# Oryza sativa Os02g0608900 protein (Os02g0608900)

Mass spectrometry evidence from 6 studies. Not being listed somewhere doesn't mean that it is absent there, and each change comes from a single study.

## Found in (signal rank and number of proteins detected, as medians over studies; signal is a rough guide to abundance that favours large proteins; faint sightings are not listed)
• leaf	rank 1800 of 7500 (3 studies, 620 to 3100)
• shoot	rank 1400 of 4300 (1 study)
• shoot (Oryza sativa with Rhizoctonia solani)	rank 1500 of 4300 (1 study)
• seedling	rank 2500 of 4200 (1 study)
• seed	rank 3600 of 6000 (1 study)

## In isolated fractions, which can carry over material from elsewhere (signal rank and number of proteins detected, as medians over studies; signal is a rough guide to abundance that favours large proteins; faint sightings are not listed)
• chloroplasts, membranes	rank 100 of 440 (1 study)
• shoot, extracellular vesicles (Oryza sativa with Rhizoctonia solani)	rank 970 of 3300 (1 study)